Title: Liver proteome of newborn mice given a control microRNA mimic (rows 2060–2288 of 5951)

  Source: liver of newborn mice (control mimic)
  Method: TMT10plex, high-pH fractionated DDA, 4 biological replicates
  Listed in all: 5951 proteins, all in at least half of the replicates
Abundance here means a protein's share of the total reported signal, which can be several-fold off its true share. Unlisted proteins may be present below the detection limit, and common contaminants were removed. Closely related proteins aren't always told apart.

  Rprd1b; 81 ppm
  Hmgb3; 81 ppm
  Cpb1; 81 ppm
  Mix23; 80 ppm
  Rbbp6; 80 ppm
  Gtf2b; 80 ppm
  Me2; 80 ppm
  Herc4; 80 ppm
  L2hgdh; 80 ppm
  Tceal5; 80 ppm
  Smarce1; 80 ppm
  Mapkapk2; 80 ppm
  Cavin2; 80 ppm
  Rab35; 80 ppm
  Slc16a1; 80 ppm
  Elp3; 80 ppm
  Fcho2; 80 ppm
  Fbln1; 80 ppm
  Gmppb; 80 ppm
  Ppp1ca; 80 ppm
  Cycs; 80 ppm
  Pald1; 79 ppm
  Faf1; 79 ppm
  Map2k3; 79 ppm
  Prkca; 79 ppm
  Ccdc124; 79 ppm
  Eif2b3; 79 ppm
  Nmt2; 79 ppm
  Eif3f; 79 ppm
  Ctps1; 79 ppm
  Rdh14; 79 ppm
  Trappc12; 79 ppm
  Cops2; 79 ppm
  Rae1; 79 ppm
  Erlin1; 79 ppm
  Tnpo1; 79 ppm
  Drg2; 79 ppm
  Akt1; 78 ppm
  Itpa; 78 ppm
  Ece1; 78 ppm
  Mbnl1; 78 ppm
  Kynu; 78 ppm
  Ttpa; 78 ppm
  Itga2b; 78 ppm
  Arl6ip5; 78 ppm
  Bag2; 78 ppm
  Snx12; 78 ppm
  Timm17b; 78 ppm
  Mtch1; 78 ppm
  Efhd2; 78 ppm
  Add3; 77 ppm
  Htatsf1; 77 ppm
  Cdk1; 77 ppm
  Dock1; 77 ppm
  Gna11; 77 ppm
  Echdc1; 77 ppm
  Ctnnbl1; 77 ppm
  Mrpl28; 77 ppm
  Ftsj3; 77 ppm
  Dennd5b; 77 ppm
  Vav1; 77 ppm
  Cyp3a41a; 77 ppm
  Tut7; 77 ppm
  Pkn1; 77 ppm
  Myh4; 76 ppm
  Agpat2; 76 ppm
  Vps18; 76 ppm
  Golga3; 76 ppm
  Ptbp3; 76 ppm
  Mtx1; 76 ppm
  Fbln2; 76 ppm
  Cyp4f13; 76 ppm
  Gaa; 76 ppm
  Sptlc2; 76 ppm
  Fabp2; 76 ppm
  Tnks1bp1; 76 ppm
  Rbbp7; 76 ppm
  Mbl1; 76 ppm
  Tmx1; 76 ppm
  Ppp6c; 76 ppm
  Cbx5; 76 ppm
  Pgp; 76 ppm
  Akap1; 76 ppm
  QNG1; 76 ppm
  Gng5; 76 ppm
  Clic4; 76 ppm
  Swap70; 76 ppm
  Sec24b; 76 ppm
  Psmb6; 75 ppm
  Ripk1; 75 ppm
  Eif2b1; 75 ppm
  Smarcb1; 75 ppm
  Tnn; 75 ppm
  Ppfibp1; 75 ppm
  Gns; 75 ppm
  Cops7a; 75 ppm
  Bag6; 75 ppm
  Cnpy3; 75 ppm
  Atg7; 75 ppm
  Eny2; 75 ppm
  Tor1aip2; 75 ppm
  Tsnax; 75 ppm
  Xrn2; 75 ppm
  Psmb2; 75 ppm
  G6pc1; 75 ppm
  Gstt2; 75 ppm
  Preb; 75 ppm
  Uqcrh; 75 ppm
  Ipo9; 74 ppm
  Nipbl; 74 ppm
  Baat; 74 ppm
  Naglu; 74 ppm
  Mad1l1; 74 ppm
  Fkbp11; 74 ppm
  Casp3; 74 ppm
  Ppp6r3; 74 ppm
  Ube4b; 74 ppm
  Lgmn; 74 ppm
  Ndufa12; 74 ppm
  Eif2b5; 74 ppm
  Cstf3; 74 ppm
  Tpmt; 74 ppm
  Stk38; 74 ppm
  Fis1; 74 ppm
  Pgrmc2; 74 ppm
  Hspa13; 74 ppm
  Cog4; 74 ppm
  Stbd1; 74 ppm
  Thoc1; 74 ppm
  G3bp2; 73 ppm
  Steap4; 73 ppm
  Lsm6; 73 ppm
  Nsdhl; 73 ppm
  Msra; 73 ppm
  Pum1; 73 ppm
  Nherf2; 73 ppm
  Tmem43; 73 ppm
  Gtf3c1; 73 ppm
  Dap; 73 ppm
  Rab32; 73 ppm
  Arl8b; 73 ppm
  Eml4; 73 ppm
  Abhd12; 73 ppm
  Ppat; 73 ppm
  Kank2; 73 ppm
  Sin3a; 73 ppm
  Cyb5a; 73 ppm
  Ptgs1; 72 ppm
  Maged2; 72 ppm
  Acot12; 72 ppm
  Hdhd3; 72 ppm
  Synj2bp; 72 ppm
  Hdac6; 72 ppm
  C8b; 72 ppm
  Metap1; 72 ppm
  Znf22; 72 ppm
  Npepl1; 72 ppm
  Rpa2; 72 ppm
  Virma; 72 ppm
  Itih3; 72 ppm
  Tmsb4x; 72 ppm
  Dap3; 72 ppm
  Ptges3; 72 ppm
  Sqle; 72 ppm
  Nt5c3a; 72 ppm
  Rab9a; 71 ppm
  Cert1; 71 ppm
  Txndc12; 71 ppm
  Gak; 71 ppm
  Carhsp1; 71 ppm
  Pxdn; 71 ppm
  Dock7; 71 ppm
  Mrps22; 71 ppm
  Armc1; 71 ppm
  Bpgm; 71 ppm
  Acss3; 71 ppm
  Pold1; 71 ppm
  Ogfod3; 71 ppm
  Foxk1; 71 ppm
  Glyat; 71 ppm
  Rab5c; 71 ppm
  Dnajb4; 71 ppm
  Sepsecs; 71 ppm
  Mapk14; 71 ppm
  Nipsnap2; 71 ppm
  Fyco1; 70 ppm
  Dtd2; 70 ppm
  Ints1; 70 ppm
  Mrps9; 70 ppm
  Ggt1; 70 ppm
  Nceh1; 70 ppm
  Rufy3; 70 ppm
  Pycr2; 70 ppm
  Taco1; 70 ppm
  Osbp; 70 ppm
  Rad50; 70 ppm
  Strap; 70 ppm
  Nop2; 70 ppm
  Flot1; 70 ppm
  Cpne1; 69 ppm
  Rabggta; 69 ppm
  Glipr2; 69 ppm
  Akap12; 69 ppm
  Esyt2; 69 ppm
  Wdr5; 69 ppm
  Snrpb2; 69 ppm
  Dnajb6; 69 ppm
  Cyp27a1; 69 ppm
  Cdh5; 69 ppm
  P4ha1; 69 ppm
  Tsfm; 69 ppm
  Gmppa; 69 ppm
  Mgll; 69 ppm
  Zzef1; 69 ppm
  Rfc1; 69 ppm
  Agps; 69 ppm
  Epn1; 69 ppm
  Map7; 69 ppm
  Mbl2; 69 ppm
  Ndufb6; 69 ppm
  Fcer1g; 69 ppm
  Trabd; 68 ppm
  Ccdc25; 68 ppm
  Araf; 68 ppm
  Nhlrc2; 68 ppm
  Pgam2; 68 ppm
  Dhtkd1; 68 ppm
  Nudt9; 68 ppm
  Ndufa13; 68 ppm